**Clostridioides difficile Thymidylate kinase (tmk) [Q181E7]**

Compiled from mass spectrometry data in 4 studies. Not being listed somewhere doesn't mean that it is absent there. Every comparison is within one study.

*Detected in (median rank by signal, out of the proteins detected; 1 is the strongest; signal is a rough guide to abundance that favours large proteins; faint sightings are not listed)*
cultured cells: rank 620 of 1600 (3 studies, 500 to 730)
cultured cells (Clostridioides difficile with Agathobacter rectalis): rank 670 of 1700 (1 study)
spores: rank 670 of 1100 (1 study)

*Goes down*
co-culture with Agathobacter rectalis vs mono-culture — Clostridioides difficile 630 grown anaerobically in mGAM medium — 1.6× (n=4)